## ATRPAC42 DNA-directed RNA polymerase family protein in Arabidopsis thaliana

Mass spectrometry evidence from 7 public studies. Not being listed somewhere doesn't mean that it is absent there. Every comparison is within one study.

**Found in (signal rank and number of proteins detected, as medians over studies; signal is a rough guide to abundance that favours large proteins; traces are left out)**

• mature pollen — rank 1900 of 3700 (1 study)
• seedling — rank 3400 of 6800 (1 study)
• seed — rank 5100 of 7800 (1 study)

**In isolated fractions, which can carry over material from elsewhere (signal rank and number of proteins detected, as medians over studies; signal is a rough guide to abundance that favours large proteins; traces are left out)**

• cell suspension culture, soluble fraction — rank 1400 of 6000 (1 study)

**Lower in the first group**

• seeds of Arabidopsis thaliana accession Cvi-0 vs seeds of Arabidopsis thaliana accession Col-0 | Cvi-0 vs Col-0, imbibed seeds, monosomal fraction | 4.8-fold (n=3)
• seeds of Arabidopsis thaliana accession Cvi-0 vs seeds of Arabidopsis thaliana accession Col-0 | Cvi-0 vs Col-0, imbibed seeds, polysomal fraction | 2.3-fold (n=3)

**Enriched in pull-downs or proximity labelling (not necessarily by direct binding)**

• anti-GFP pull-downs from nuclear extracts of induced inflorescences of Arabidopsis thaliana pSPL:SPL-GFP pAP1:AP1-GR ap1 cal plants at 9 days after induction vs nuclear extracts of induced inflorescences of Arabidopsis thaliana pSPL:SPL-GFP pAP1:AP1-GR ap1 cal plants at 9 days after induction | SPL-GFP anti-GFP pull-down vs input | 4.4-fold (n=4)
• anti-GFP pull-downs from leaves of adult Arabidopsis thaliana plants inoculated with Pseudomonas syringae pv. tomato DC3000 hrcC- | YFP-RH3 pull-down vs untransformed control, Pst DC3000 hrcC- inoculated | quantified only in RH3 hrcC- (n=3)
• anti-GFP pull-downs from leaves of adult Arabidopsis thaliana plants inoculated with Pseudomonas syringae pv. tomato DC3000 (HopZ1a) | YFP-RH3 pull-down vs untransformed control, Pst DC3000 (HopZ1a) inoculated | quantified only in RH3 HopZ1a (n=3)